Title: Rapgef5 (Rap guanine nucleotide exchange factor 5) in Rattus norvegicus

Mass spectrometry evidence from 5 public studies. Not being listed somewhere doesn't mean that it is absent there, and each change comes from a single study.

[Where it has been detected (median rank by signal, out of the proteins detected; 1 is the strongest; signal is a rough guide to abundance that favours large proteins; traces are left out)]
* cerebellum molecular layer | no. 1200 of 5100 (1 study)
* cerebellar white matter | no. 3100 of 4900 (1 study)
* frontal cortex | no. 3800 of 6700 (1 study)
* hippocampus | no. 5600 of 8500 (2 studies, 5500 to 5700)
* INS-1E cells | no. 6200 of 10000 (1 study)

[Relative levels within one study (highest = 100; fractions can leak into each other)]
* fractions of INS-1E cells: nucleus 100, membranes 26, whole 23, cytoplasm 7

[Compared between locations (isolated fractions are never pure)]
* nucleus vs total lysate — Rattus norvegicus INS-1E cells — 4x higher (n=3)